# Proteins in grass carp (Ctenopharyngodon idella) intestine, vaccinated and control fish pooled

Grass carp were immunized with a DNA vaccine encoding selected epitopes of Vibrio mimicus, a bacterium that causes intestinal disease in fish, or left as controls. Whole intestine was taken from the fish. Here material from both groups is combined to describe what the tissue contains. Proteins were identified against a small database of cyprinid protein entries, so well-studied genes are favoured over uncharacterized ones.

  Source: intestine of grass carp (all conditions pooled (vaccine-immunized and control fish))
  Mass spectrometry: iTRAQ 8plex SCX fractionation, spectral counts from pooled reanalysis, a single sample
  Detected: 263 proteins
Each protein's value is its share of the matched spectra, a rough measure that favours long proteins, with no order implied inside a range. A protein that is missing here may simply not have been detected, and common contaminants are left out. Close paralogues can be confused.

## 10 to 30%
actb (Actin, cytoplasmic 1).

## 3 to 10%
Q8JH87 (Beta globin).

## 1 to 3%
A0A068L824 (Histone H2A); A0A161BXA8 (Fructose-bisphosphate aldolase); A7XZW3 (Glutathione S-transferase); B3VQI2 (Serotransferrin); cat (Catalase); COLlA2 (Collagen type I alpha 2); EF-1a (Elongation factor 1-alpha); GAPDH (glyceraldehyde-3-phosphate dehydrogenase (phosphorylating)); GDH1b (Glutamate dehydrogenase); GRP78 (Endoplasmic reticulum chaperone BIP); HSC70 (Heat shock cognate 71 kDa protein); Q8JH84 (Hemoglobin subunit alpha); VDAC2 (Non-selective voltage-gated ion channel VDAC2).

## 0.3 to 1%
A0A0D5MCQ9 (Histone H2B); A0A0K0YD76 (small monomeric GTPase); A0A162BDB6 (Fructose-bisphosphate aldolase); A0A162BDC4 (Fructose-bisphosphate aldolase); A0A192ABE1 (Carnitine O-palmitoyltransferase 2, mitochondrial); A0A1W5IL15 (mitogen-activated protein kinase); A0A1X8VCG9 (GST omega 1); A0A219KP13 (trypsin); A0A219KQ15 (Chymotrypsinogen); A0A499PP01 (phosphoenolpyruvate carboxykinase (GTP)); A0A499PT42 (14-3-3 protein beta/alpha-A); A0A5B8IE44 (cAMP-dependent protein kinase type II-alpha regulatory subunit); A0A5J6BAJ3 (Long-chain-fatty-acid--CoA ligase); A0A9E8JZ64 (Annexin); A0A9E8K439 (Annexin); A1E2D1 (glutathione transferase); AMY (alpha-amylase); atp1a1a.4 (Na+/K+ ATPase alpha subunit isoform 8); B5AAW7 (Glutathione peroxidase); B5LX05 (Eukaryotic translation initiation factor 5A); B7U3W3 (Annexin); C3.3 (Putative complement component c3).
C9V4A2 (Argonaute); calm (Calmodulin); CO2 (Cytochrome c oxidase subunit 2); COLlA1 (Collagen type I alpha 1); CS (Citrate synthase); ctnnb1 (Catenin beta-1); D3Y1K2 (glyceraldehyde-3-phosphate dehydrogenase (phosphorylating)); E3VRD3 (Cytochrome P450 3A); Ela3 (pancreatic elastase); FATP4 (Very long-chain fatty acid transport protein); G8FZR0 (Aminopeptidase); GOT2 (Aspartate aminotransferase); hsp60 (60 kDa heat shock protein, mitochondrial); Hsp90 (Endoplasmin); idh1 (Isocitrate dehydrogenase 1); K9JYG6 (Antiviral effector Mx3); LAMR1 (Small ribosomal subunit protein uS2); MDH (Malate dehydrogenase); MHY (Myosin-7B); NKEF-B (Peroxiredoxin-2); PDHA1 (Pyruvate dehydrogenase E1 component subunit alpha); PFK (ATP-dependent 6-phosphofructokinase).
PK (Pyruvate kinase); PK-like (Pyruvate kinase); Q6TAS2 (Alpha-2-macroglobulin); Q6UAQ6 (Complement C3); Q8AY85 (glyceraldehyde-3-phosphate dehydrogenase (phosphorylating)); Q8AY86 (Elongation factor 2); rps3a (40s ribosomal protein S3A); serpina1 (SERPINA1); serpinB1 (Leukocyte elastase inhibitor); serpinC1 (Antithrombin-III); sod1 (Superoxide dismutase); tpm4a (Tropomyosin 4a); VDAC1 (Non-selective voltage-gated ion channel VDAC1); X2J253 (Eukaryotic translation initiation factor 2 subunit 1).

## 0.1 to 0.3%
6GPD (6-phosphogluconate dehydrogenase, decarboxylating); A0A0D3R0V5 (GTPase activating protein (SH3 domain) binding protein 1); A0A0D5MCW9 (Zgc:91909 protein); A0A0D5MD60 (Zgc:56112 protein); A0A141BTK9 (MHC class I antigen); A0A141BTN9 (MHC class I antigen); A0A1I9J7Y8 (Apoptosis-inducing factor 1, mitochondrial); A0A1X8VCH5 (Glutathione peroxidase 1); A0A1X8VCI6 (Glutathione peroxidase); A0A1X9RKF1 (Cell division control protein 42 homolog); A0A2D0VK46 (Caspase-b); A0A2P1C6N5 (Apolipoprotein E); A0A3T0QHM0 (Calreticulin); A0A411F0Q3 (Ras-related protein Rab-1A); A0A499PXI0 (Guanine nucleotide-binding protein G(s) subunit alpha); A0A515J4V7 (5'-AMP-activated protein kinase subunit gamma-1); A0A5A4CXJ8 (Ras family member A); A0A5A4CXX0 (Glutathione S-transferase omega); A0A5A4CYI5 (Mucin2); A0A6G6C405 (cAMP-dependent protein kinase type I-alpha regulatory subunit); A0A6G7QDF4 (Perilipin).
A0A7M3THG9 (Fatty acid-binding protein adipocyte-type); A0A8F1D577 (Serpin H1); A0A977R5J4 (Pro-interleukin-16); A0A977SP97 (Prothrombin); ACSL1b (Long-chain-fatty-acid--CoA ligase); ACSL4 (long-chain-fatty-acid--CoA ligase); adar (RNA-specific adenosine deaminase); Akt1 (non-specific serine/threonine protein kinase); ARF1 (ADP-ribosylation factor); B2m (Beta-2-microglobulin); C3.5 (Putative complement component c3); C4A (Putative complement component c4a); CAST (Calpastatin); CKbeta (Casein kinase II subunit beta); ckma (creatine kinase); CPT1 A1b (carnitine O-palmitoyltransferase); CPT1 A2a (carnitine O-palmitoyltransferase); CRP (Pentraxin family member); CTSL (Cathepsin L); D2D389 (trypsin); E1U3C1 (Warm temperature acclimation-related 65kDa protein).
Ela2 (Pancreatic elastase); F2X8D1 (F-box only protein 50); FH (Putative complement factor h); G1ELY6 (C-type lectin); G6PD (Glucose-6-phosphate 1-dehydrogenase); GDH1a (Glutamate dehydrogenase 1, mitochondrial); Gig1 (GCHV-induced protein 1); GOT1 (aspartate transaminase); gstK (Glutathione S-transferase kappa 1); gstP (Glutathione S-transferase); gstT (glutathione transferase); HMGB1a (High-mobility group box 1a); HMGB2a (High mobility group protein B2); ILF2 (Interleukin enhancer binding factor 2); irf3 (Interferon regulatory factor 3); ITGB1 (Integrin beta); K0G3E2 (Cathepsin D); L-FABP (Liver-type fatty acid-binding protein); lysg (Lysozyme g); mapk3 (mitogen-activated protein kinase); mogat2 (Acyltransferase).
pfklb (ATP-dependent 6-phosphofructokinase); pfkpa (ATP-dependent 6-phosphofructokinase); pfkpb (ATP-dependent 6-phosphofructokinase); ppl (Periplakin); ppp1c-beta (Serine/threonine-protein phosphatase); Prx4 (thioredoxin-dependent peroxiredoxin); Q4U122 (Intelectin); Q6SXN7 (14kDa apolipoprotein); Q8AY84 (Phosphoglycerate kinase); QM (QM); RAB5 (small monomeric GTPase); RCA2.1 (Putative regulator of complement activation group 2 gene 1); RIG-I (Activating signal cointegrator 1 complex subunit 3); ROCK1 (Rho-associated protein kinase); rpl15 (Large ribosomal subunit protein eL15); scarb2b (Scavenger receptor class B, member 2b); serpinD1 (Serpin D1); SIMP (Dolichyl-diphosphooligosaccharide--protein glycosyltransferase subunit STT3B); STAT3 (Signal transducer and activator of transcription); STAT6 (Signal transducer and activator of transcription); STK3 (Serine/threonine-protein kinase 3).
Trap1 (Heat shock protein 75 kDa, mitochondrial); W5S119 (LSS); X2IW00 (Eukaryotic translation initiation factor 2 subunit 1).

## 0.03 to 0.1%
A0A0D3R0W7 (Cytotoxic granule associated RNA binding protein TIA1); A0A0U2YPJ0 (IkappaB kinase); A0A141BTN2 (MHC class I antigen); A0A141BTP4 (MHC class I antigen); A0A1B0RYM5 (Caspase 9); A0A1B1CUQ7 (Signal transducer and activator of transcription); A0A1I9JAW6 (Caspase-8); A0A1I9KXQ3 (Caspase-3); A0A1X8VCI0 (Glutathione peroxidase); A0A2D0VJJ7 (Caspase-7); A0A2D0VKA1 (Caspase-a); A0A2D1CID5 (Deoxynucleoside triphosphate triphosphohydrolase SAMHD1); A0A2P9JZV7 (Intercellular cell adhesion molecule-1); A0A2R4FX48 (cAMP-dependent protein kinase catalytic subunit alpha); A0A2S1XUW2 (Cytochrome P450 2AA); A0A384UFP8 (Neutrophil cytosol factor 4); A0A3Q9VEY4 (Putative CD11-like protein).
A0A3T0QHS8 (Putative vitronectin b); A0A3T0U3F8 (Integrin beta); A0A411F0M8 (Ubiquitin-like modifier-activating enzyme ATG7); A0A4D6K6S9 (non-specific serine/threonine protein kinase); A0A513X4N4 ([tau protein] kinase); A0A515J4H7 (5'-AMP-activated protein kinase catalytic subunit alpha-1); A0A5A4CYJ3 (non-specific serine/threonine protein kinase); A0A5A4CYM4 (mitogen-activated protein kinase kinase); A0A7H1JFH6 (Cyclic GMP-AMP synthase-like protein); A0A7T7IN63 (NEK6-subfamily protein kinase); A0A873WLI7 (E-cadherin); A8VZJ0 (Protein AMBP); ACC2 (acetyl-CoA carboxylase); adsl (Adenylosuccinate lyase); AMPD1 (AMP deaminase); apoB (Apolipoprotein 100); B (C3/C5 convertase).
B0FYX7 (Fast skeletal myosin intermediate-type S1); C1-INH (Putative complement c1 inhibitor); C3.4 (Putative complement component c3); C4B (Complement component 4); C5MR72 (C-type lectin); C9 (Complement component C9); CCL36.1 (C-C motif chemokine); CCL38.4 (C-C motif chemokine); ccs (Copper chaperone for superoxide dismutase); CPT1 A1a (carnitine O-palmitoyltransferase); E2J3S6 (trypsin); E5Q896 (Mothers against decapentaplegic homolog); eif1b (Eukaryotic translation initiation factor 1B); EIF3G (Eukaryotic translation initiation factor 3 subunit G); FAS (Fatty acid synthase); ftr51 (FinTRIM 51 protein); ftr82 (FinTRIM 82 protein).
Gig2 (GCHV-induced protein 2); GR (Glutathione reductase); GSS (Glutathione synthetase); gstM (glutathione transferase); H9N3Y9 (C3/C5 convertase); HMGB3b (High-mobility group box 3b); HO-1 (Heme oxygenase); I4AY76 (Tollip); IRF6 (Interferon regulatory factor 6); K4HRD3 (DNA sliding clamp PCNA); lipa (Lipase); LOX (Lysyl oxidase homolog); lysc (lysozyme); me1 (Malic enzyme); mgll (Monoglyceride lipase); MIF (Macrophage migration inhibitory factor); MKK6 (mitogen-activated protein kinase kinase).
mmp9 (Matrix metalloproteinase-9); Mre11A (Double-strand break repair protein); Mx2 (Mx2); myh6 (Myosin heavy polypeptide 6 cardiac muscle alpha); ND5 (NADH-ubiquinone oxidoreductase chain 5); PACAP (Pitutary adenylate cyclase-activating polypeptide); PepT2 (Peptide transporter 2); pglyrp6 (Peptidoglycan recognition protein 6); PKMb (Pyruvate kinase); PKR (non-specific serine/threonine protein kinase); prkra (Interferon-inducible double stranded RNA dependent activator); PTPN11 (Tyrosine-protein phosphatase non-receptor type); PTX3a (Putative pentraxin 3 variant a); Q06BS1 (Mothers against decapentaplegic homolog); Q5EWY4 (Leucine-rich alpha-2-glycoprotein); Q6SXM9 (protein disulfide-isomerase); Q6SXN2 (Glucose-6-phosphate isomerase).
Q6SXN8 (Putative delta-6 fatty acyl desaturase); Q6TNE9 (MHC class I antigen); Q8AY87 (Transaldolase); RAB7 (RAB7); S6K1 (Ribosomal protein S6 kinase b); serpine2 (Serine protease inhibitor E2); sirt5 (NAD-dependent protein deacetylase sirtuin-5); slc2a1 (Facilitated glucose transporter member 1); slc34a2 (Sodium-dependent phosphate transport protein 2B); slc5a1 (Sodium/glucose cotransporter 1); SOD2 (Superoxide dismutase); STK24 (Serine/threonine-protein kinase 24); STK26 (non-specific serine/threonine protein kinase); T1WFS4 (Microtubule-associated proteins 1A/1B light chain 3A); TBK1 (Serine/threonine-protein kinase TBK1); tpsn (Tapasin); W5S548 (Farnesyl pyrophosphate synthase).
X2IYW1 (Eukaryotic translation initiation factor 2A).

Cytoplasmic actin leads the list, ahead of glycolytic enzymes, chaperones such as HSC70 and BiP, and antioxidant enzymes including catalase, peroxiredoxin-2 and glutathione S-transferases. Hemoglobin chains and serotransferrin rank high, which points to blood in the tissue. Alpha-amylase and pancreatic elastase probably come from exocrine pancreatic tissue, which in carp is scattered along the gut and its mesentery.